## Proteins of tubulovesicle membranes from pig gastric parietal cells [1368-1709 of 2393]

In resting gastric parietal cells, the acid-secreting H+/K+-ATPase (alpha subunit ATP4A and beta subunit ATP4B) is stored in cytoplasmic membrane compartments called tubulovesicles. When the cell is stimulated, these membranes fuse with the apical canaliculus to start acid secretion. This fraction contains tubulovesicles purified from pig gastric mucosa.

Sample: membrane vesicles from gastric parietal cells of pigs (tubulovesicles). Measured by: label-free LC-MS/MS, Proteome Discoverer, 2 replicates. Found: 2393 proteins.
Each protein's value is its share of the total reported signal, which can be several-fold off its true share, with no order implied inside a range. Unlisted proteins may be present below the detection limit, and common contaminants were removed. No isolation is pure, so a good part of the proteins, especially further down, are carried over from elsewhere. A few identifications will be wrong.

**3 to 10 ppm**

| gene name | protein name |
| --- | --- |
| A0A075B7H9 | Ig-like domain-containing protein |
| A0A075B7J0 | Ig-like domain-containing protein |
| A0A287A895 | Kalirin |
| A0A287BMT4 | Ig-like domain-containing protein |
| A0A8W4FHY5 | Ig-like domain-containing protein |
| A0A8W4FR24 | Small ribosomal subunit protein eS24 |
| AAK1 | AP2-associated protein kinase 1 |
| AAMDC | Mth938 domain-containing protein |
| ABCB1 | ATP-binding cassette, sub-family B (MDR/TAP), member 1 |
| ABCB6 | ATP-binding cassette sub-family B member 6 |
| ABCB7 | Iron-sulfur clusters transporter ABCB7, mitochondrial |
| ACAT1 | Acetyl-CoA acetyltransferase, mitochondrial |
| ACE | Angiotensin-converting enzyme |
| ACO1 | Cytoplasmic aconitate hydratase |
| ACP1 | Low molecular weight phosphotyrosine protein phosphatase |
| ACSL5 | Long-chain-fatty-acid--CoA ligase |
| ACTN1 | F-actin cross-linking protein |
| ACY1 | N-acyl-aliphatic-L-amino acid amidohydrolase |
| ADAM15 | ADAM metallopeptidase domain 15 |
| AGPAT2 | 1-acyl-sn-glycerol-3-phosphate acyltransferase |
| ALDOB | Fructose-bisphosphate aldolase |
| ANKRD22 | Ankyrin repeat domain 22 |
| ANO6 | Anoctamin |
| ANP32A | Acidic leucine-rich nuclear phosphoprotein 32 family member |
| ANP32B | Acidic leucine-rich nuclear phosphoprotein 32 family member |
| AP3M1 | AP-3 complex subunit mu-1 |
| APOE | Apolipoprotein E |
| APOR | Apolipoprotein R |
| ARFGAP3 | ADP-ribosylation factor GTPase-activating protein 3 |
| ARFGEF1 | ADP ribosylation factor guanine nucleotide exchange factor 1 |
| ATL2 | Atlastin GTPase 2 |
| ATOX1 | Copper transport protein ATOX1 |
| ATP6AP2 | Renin receptor |
| ATP6V1B2 | Vacuolar proton pump subunit B |
| ATP6V1D | V-type proton ATPase subunit D |
| ATP6V1E1 | ATPase H+ transporting V1 subunit E1 |
| ATP6V1H | V-type proton ATPase subunit H |
| B3GALT6 | Hexosyltransferase |
| B3GNT3 | Hexosyltransferase |
| B4GALNT3 | Beta-1,4-N-acetylgalactosaminyltransferase |
| BLMH | Bleomycin hydrolase |
| BLVRB | Flavin reductase (NADPH) |
| C14H1orf198 | Chromosome 14 C1orf198 homolog |
| C15H2orf72 | Chromosome 15 C2orf72 homolog |
| C15H2orf88 | Small membrane A-kinase anchor protein |
| C2CD5 | C2 domain-containing protein 5 |
| C2H5orf15 | Chromosome 2 C5orf15 homolog |
| CA4 | Carbonic anhydrase 4 |
| CACNA2D1 | Calcium voltage-gated channel auxiliary subunit alpha2delta 1 |
| CAPN2 | Calpain-2 catalytic subunit |
| CASP3 | Caspase-3 |
| CCDC127 | Coiled-coil domain-containing protein 127 |
| CD200 | CD200 molecule |
| CD48 | CD48 antigen isoform X1 |
| CD68 | Macrosialin |
| CD74 | Ia antigen-associated invariant chain |
| CDA | Cytidine deaminase |
| CFB | Complement factor B |
| CHMP1A | Charged multivesicular body protein 1A |
| CHMP5 | Charged multivesicular body protein 5 |
| CHRM3 | Muscarinic acetylcholine receptor |
| CHST4 | Sulfotransferase |
| CISD3 | CDGSH iron sulfur domain 3 |
| CLDND1 | Claudin domain-containing protein 1 |
| CLEC3B | C-type lectin domain family 3 member B |
| CNBP | CCHC-type zinc finger nucleic acid binding protein |
| CNN1 | Calponin |
| COLEC12 | Collectin-12 |
| COPZ1 | Coatomer subunit zeta |
| COX7B | Cytochrome c oxidase subunit 7B, mitochondrial |
| CRYL1 | Crystallin lambda 1 |
| CTH | Cystathionine gamma-lyase |
| CTTN | Src substrate cortactin |
| DCTN1 | Dynactin subunit 1 |
| DCTN2 | Dynactin subunit 2 |
| DCXR | L-xylulose reductase |
| DDB1 | DNA damage-binding protein 1 |
| DDR | Tyrosine-protein kinase receptor |
| DDT | D-dopachrome decarboxylase |
| DDX3X | RNA helicase |
| DERA | Deoxyribose-phosphate aldolase |
| DLAT | Acetyltransferase component of pyruvate dehydrogenase complex |
| DNAJA1 | DnaJ homolog subfamily A member 1 |
| DNAJB1 | DnaJ heat shock protein family (Hsp40) member B1 |
| DNAJC11 | DnaJ homolog subfamily C member 11 |
| DNASE1 | Deoxyribonuclease |
| DNPEP | Aspartyl aminopeptidase |
| DSP | Desmoplakin |
| DYNC1I2 | Cytoplasmic dynein 1 intermediate chain 2 |
| ECHS1 | Enoyl-CoA hydratase, mitochondrial |
| EDF1 | Endothelial differentiation-related factor 1 |
| EEF1D | Elongation factor 1-delta |
| EIF2S1 | Eukaryotic translation initiation factor 2 subunit 1 |
| EIF2S2 | Eukaryotic translation initiation factor 2 subunit 2 |
| EIF3B | Eukaryotic translation initiation factor 3 subunit B |
| EML4 | Echinoderm microtubule-associated protein-like 4 |
| EPB41L5 | Band 4.1-like protein 5 |
| EPN3 | Epsin-3 |
| ERLIN2 | Erlin |
| ETFA | Electron transfer flavoprotein subunit alpha |
| ETFB | Electron transfer flavoprotein subunit beta |
| FABP4 | Fatty acid-binding protein, adipocyte |
| FAF2 | FAS-associated factor 2 |
| FAM107B | Family with sequence similarity 107 member B |
| FAM174B | Family with sequence similarity 174 member B |
| FERMT1 | FERM domain containing kindlin 1 |
| FMNL2 | Formin like 2 |
| FSCN1 | Fascin |
| FTH1 | Ferritin |
| GALK2 | N-acetylgalactosamine kinase |
| GAMT | Guanidinoacetate N-methyltransferase |
| GANAB | Neutral alpha-glucosidase AB |
| GFUS | GDP-L-fucose synthase |
| GK | glycerol kinase |
| GLRX3 | Glutaredoxin 3 |
| GLUD1 | Glutamate dehydrogenase 1, mitochondrial |
| GPR108 | G protein-coupled receptor 108 |
| GSR | Glutathione reductase |
| GYG1 | glycogenin glucosyltransferase |
| HARS1 | Histidine--tRNA ligase, cytoplasmic |
| HDGF | Heparin binding growth factor |
| HGS | Hepatocyte growth factor-regulated tyrosine kinase substrate |
| HID1 | HID1 domain containing |
| HINT3 | Adenosine 5'-monophosphoramidase HINT3 |
| HMGCL | hydroxymethylglutaryl-CoA lyase |
| HNRNPA1 | Heteroous nuclear ribonucleoprotein A1 |
| HNRNPAB | Heterogeneous nuclear ribonucleoprotein A/B |
| HNRNPC | Heterogeneous nuclear ribonucleoproteins C1/C2 isoform X1 |
| HNRNPH1 | Heteroous nuclear ribonucleoprotein H1 |
| HNRNPL | Heteroous nuclear ribonucleoprotein L |
| HSD17B2 | Estradiol 17-beta-dehydrogenase 2 |
| HSPE1 | 10 kDa heat shock protein, mitochondrial |
| HTATIP2 | Protein HTATIP2 |
| I3L7W9 | Transmembrane protein 119 |
| IER3IP1 | Immediate early response 3-interacting protein 1 |
| ILF2 | Interleukin enhancer-binding factor 2 |
| ILVBL | 2-hydroxyacyl-CoA lyase 2 |
| IMPA1 | Inositol-1-monophosphatase |
| ITFG1 | Integrin alpha FG-GAP repeat containing 1 |
| ITGAL | Integrin subunit alpha L |
| ITM2C | Integral membrane protein 2 |
| ITPR3 | Inositol 1,4,5-trisphosphate receptor |
| JAK1 | Tyrosine-protein kinase |
| KDELR1 | ER lumen protein-retaining receptor |
| KYAT3 | Kynurenine--oxoglutarate transaminase 3 |
| LAMTOR5 | Ragulator complex protein LAMTOR5 |
| LMBRD2 | LMBR1 domain containing 2 |
| LNPK | Endoplasmic reticulum junction formation protein lunapark |
| LOC100155138 | Tubulin alpha chain |
| LOC100519675 | Large ribosomal subunit protein eL33 |
| LOC100622780 | Thymopoietin |
| LSAMP | Limbic system associated membrane protein |
| LSS | Terpene cyclase/mutase family member |
| MAN1A1 | alpha-1,2-Mannosidase |
| MANF | Mesencephalic astrocyte derived neurotrophic factor |
| MAPRE1 | Microtubule-associated protein RP/EB family member 1 |
| MARCKSL1 | MARCKS-related protein |
| MARVELD1 | MARVEL domain containing 1 |
| MAT2A | S-adenosylmethionine synthase |
| MBLAC2 | Acyl-coenzyme A thioesterase MBLAC2 |
| MGAT1 | Alpha-1,3-mannosyl-glycoprotein 2-beta-N-acetylglucosaminyltransferase |
| MGST1 | Microsomal glutathione S-transferase 1 |
| MGST2 | Microsomal glutathione S-transferase 2 |
| MIA3 | Transport and Golgi organization protein 1 homolog |
| MOGS | Mannosyl-oligosaccharide glucosidase |
| MST1R | Macrophage-stimulating protein receptor |
| MT-ND2 | NADH-ubiquinone oxidoreductase chain 2 |
| MTPN | Myotrophin |
| MYLK | Myosin light chain kinase, smooth muscle |
| MYO6 | Unconventional myosin-VI |
| NAP1L4 | Nucleosome assembly protein 1 like 4 |
| NAPG | Gamma-soluble NSF attachment protein |
| NAXE | NAD(P)H-hydrate epimerase |
| NCAM1 | Neural cell adhesion molecule 1 |
| NCSTN | Nicastrin |
| NDUFA10 | NADH dehydrogenase [ubiquinone] 1 alpha subcomplex subunit 10, mitochondrial |
| NDUFA12 | NADH dehydrogenase [ubiquinone] 1 alpha subcomplex subunit 12 |
| NDUFS7 | NADH dehydrogenase [ubiquinone] iron-sulfur protein 7, mitochondrial |
| NHSL3 | NHS like 3 |
| NUCB1 | Nucleobindin-1 |
| NUCB2 | EF-hand domain-containing protein |
| OGDH | 2-oxoglutarate dehydrogenase complex component E1 |
| OLFML3 | Olfactomedin like 3 |
| OSBP | Oxysterol-binding protein |
| OTUB1 | Ubiquitin thioesterase |
| OTULINL | Inactive ubiquitin thioesterase FAM105A |
| P15981 | SLA class II histocompatibility antigen, DQ haplotype D alpha chain |
| PABPC1 | Polyadenylate-binding protein |
| PAK2 | non-specific serine/threonine protein kinase |
| PARVA | Parvin alpha |
| PCMT1 | Protein-L-isoaspartate O-methyltransferase |
| PCNA | DNA sliding clamp PCNA |
| PDHA1 | Pyruvate dehydrogenase E1 component subunit alpha, somatic form, mitochondrial |
| PDXDC1 | Pyridoxal-dependent decarboxylase domain-containing protein 1 |
| PI4K2A | Phosphatidylinositol 4-kinase type 2 |
| PIGR | Polymeric immunoglobulin receptor |
| PKP4 | Plakophilin 4 |
| PLD1 | Phospholipase |
| PLD3 | 5'-3' exonuclease PLD3 |
| PLGRKT | Plasminogen receptor with a C-terminal lysine |
| PODXL | Podocalyxin |
| PPP1CA | Serine/threonine-protein phosphatase |
| PREP | Prolyl endopeptidase |
| PRKCB_tv2 | Protein kinase C |
| PRNP | Major prion protein |
| PSEN1 | Presenilin |
| PSMA5 | Proteasome subunit alpha type |
| PSMB2 | Proteasome subunit beta |
| PSMC1 | 26S proteasome regulatory subunit 4 |
| PSMC2 | 26S proteasome regulatory subunit 7 |
| PSMC5 | 26S proteasome regulatory subunit 8 |
| PSMD1 | 26S proteasome non-ATPase regulatory subunit 1 |
| PSMD11 | 26S proteasome non-ATPase regulatory subunit 11 |
| PSMD4 | 26S proteasome non-ATPase regulatory subunit 4 |
| PSMD5 | 26S proteasome non-ATPase regulatory subunit 5 |
| PSMD8 | 26S proteasome non-ATPase regulatory subunit 8 |
| PTGR2 | Prostaglandin reductase 2 |
| PTGS1 | Prostaglandin G/H synthase 1 |
| PTMS | Parathymosin |
| PTPA | Serine/threonine-protein phosphatase 2A activator |
| PTPRG | Receptor-type tyrosine-protein phosphatase gamma |
| PVR | PVR cell adhesion molecule |
| PZP | Pregnancy zone protein |
| QARS1 | Glutamine--tRNA ligase |
| RAB11FIP1 | Rab11 family-interacting protein 1 |
| RAB12 | Ras-related protein Rab-12 |
| RAB37 | small monomeric GTPase |
| RAB9A | small monomeric GTPase |
| RALY | RALY heteroous nuclear ribonucleoprotein |
| RANBP1 | Ran-specific GTPase-activating protein |
| RAP1GDS1 | Rap1 GTPase-GDP dissociation stimulator 1 |
| RHOD | Ras homolog family member D |
| RPL9 | Large ribosomal subunit protein uL6 |
| RPS21 | Small ribosomal subunit protein eS21 |
| RPS27L | 40S ribosomal protein S27 |
| RTRAF | RNA transcription, translation and transport factor protein |
| SDC1 | Syndecan |
| SDC4 | Syndecan |
| SDHD | Succinate dehydrogenase [ubiquinone] cytochrome b small subunit, mitochondrial |
| SEC11A | Signal peptidase complex catalytic subunit SEC11 |
| SEC63 | Translocation protein SEC63 homolog |
| SERINC1 | Serine incorporator 1 |
| SFT2D3 | Vesicle transport protein |
| SFXN2 | Sidoreflexin |
| SH3GL1 | Endophilin-A2 |
| SLC1A3 | Amino acid transporter |
| SLC1A4 | Amino acid transporter |
| SLC22A3 | Solute carrier family 22 member 3 |
| SLC23A2 | Solute carrier family 23 member 2 |
| SLC25A22 | Mitochondrial glutamate carrier 1 |
| SLC26A2 | Sulfate transporter |
| SLC27A4 | Arachidonate--CoA ligase |
| SLC33A1 | Acetyl-coenzyme A transporter 1 |
| SLC35A1 | CMP-sialic acid transporter isoform X1 |
| SLC35A2 | Solute carrier family 35 member A2 |
| SLC38A10 | Solute carrier family 38 member 10 |
| SLC7A5 | Large neutral amino acids transporter small subunit 1 |
| SLC9A2 | Sodium/hydrogen exchanger |
| SNX12 | Sorting nexin 12 |
| SNX9 | Sorting nexin |
| SOD1 | Superoxide dismutase [Cu-Zn] |
| SRPRA | SRP receptor subunit alpha |
| SSR4 | Translocon-associated protein subunit delta |
| STAT1 | Signal transducer and activator of transcription |
| STAT3 | Signal transducer and activator of transcription |
| STK16 | Serine/threonine-protein kinase 16 |
| STX5 | Syntaxin-5 |
| SUCLG2 | Succinate--CoA ligase [GDP-forming] subunit beta, mitochondrial |
| SURF1 | SURF1-like protein |
| SYT5 | Synaptotagmin-5 |
| TAOK3 | Serine/threonine-protein kinase TAO3 |
| TBXAS1 | Thromboxane-A synthase |
| TES | Testin |
| TMEM120A | Transmembrane protein 120A |
| TMEM161B | Transmembrane protein 161B |
| TMEM181 | Transmembrane protein 181 |
| TMEM214 | Transmembrane protein 214 |
| TMEM222 | Transmembrane protein 222 |
| TMEM230 | Transmembrane protein 230 |
| TMOD3 | Tropomodulin 3 |
| TOLLIP | Toll-interacting protein |
| TPD52L2 | TPD52 like 2 |
| TRAPPC10 | Trafficking protein particle complex subunit 10 |
| TRAPPC9 | Trafficking protein particle complex subunit 9 |
| TRIM25 | E3 ubiquitin/ISG15 ligase TRIM25 |
| TRIM50 | E3 ubiquitin-protein ligase TRIM50 |
| TUBB2A | Tubulin beta chain |
| TUFM | Elongation factor Tu |
| TXNL1 | Thioredoxin-like protein 1 |
| UBXN4 | UBX domain-containing protein 4 |
| UCHL3 | Ubiquitin carboxyl-terminal hydrolase |
| UGP2 | UTP--glucose-1-phosphate uridylyltransferase |
| UNC5CL | UNC5C-like protein |
| VANGL1 | Vang-like protein |
| VASP | Vasodilator-stimulated phosphoprotein |
| VIL1 | Villin-1 |
| VIM | Vimentin |
| VKORC1 | vitamin-K-epoxide reductase (warfarin-sensitive) |
| VPS29 | Vacuolar protein sorting-associated protein 29 |
| VPS45 | Vacuolar protein sorting-associated protein 45 |
| VTI1A | Vesicle transport through interaction with t-SNAREs homolog 1A |
| WASF2 | Wiskott-Aldrich syndrome protein family member |
| WASL | Actin nucleation-promoting factor WASL |
| XPNPEP1 | Xaa-Pro aminopeptidase 1 |
| XPO5 | Exportin-5 |
| ZDHHC13 | Palmitoyltransferase |
| ZNRF2 | E3 ubiquitin-protein ligase ZNRF2 |
| ZYX | Zyxin |

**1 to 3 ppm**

| gene | name |
| --- | --- |
| ANK1 | Ankyrin-1 |
| ATP2A3 | Calcium-transporting ATPase |
| CHMP3 | Charged multivesicular body protein 3 |
| COL14A1 | Collagen alpha-1(XIV) chain |
| CTSB | Cathepsin B |
| DIAPH1 | Protein diaphanous homolog 1 |
| DPM1 | Dolichol-phosphate mannosyltransferase subunit 1 |
| ENDOD1 | Endonuclease domain containing 1 |
| GAK | Cyclin-G-associated kinase |
| GAPDHS | Glyceraldehyde-3-phosphate dehydrogenase |
| GMFB | Glia maturation factor |
| GPX1 | Glutathione peroxidase 1 |
| HACD3 | Very-long-chain (3R)-3-hydroxyacyl-CoA dehydratase |
| IGFBP5 | Insulin-like growth factor-binding protein 5 |
| LCP1 | Lymphocyte cytosolic protein 1 |
| MTDH | Metadherin |
| OSTF1 | Osteoclast-stimulating factor 1 |
| PSMC3 | 26S proteasome regulatory subunit 6A |
| PTGES2 | Prostaglandin E synthase 2 |
| PTP4A2 | Protein tyrosine phosphatase 4A2 |
| QSOX1 | Sulfhydryl oxidase |
| RAC3 | small monomeric GTPase |
| RELL1 | RELT like 1 |
| RPH3AL | Rabphilin 3A like (without C2 domains) |
| SEC11C | Signal peptidase complex catalytic subunit SEC11 |
| SEC23IP | SEC23-interacting protein |
| SLC1A2 | Amino acid transporter |
| SLC2A1 | Solute carrier family 2, facilitated glucose transporter member 1 |
| SLC43A2 | Large neutral amino acids transporter small subunit 4 |
| SLC9A4 | Sodium/hydrogen exchanger |
| SPPL2A | Signal peptide peptidase-like 2A |
| STUB1 | E3 ubiquitin-protein ligase CHIP |
| TMEM106B | Transmembrane protein 106B |
| TMEM94 | Transmembrane protein 94 |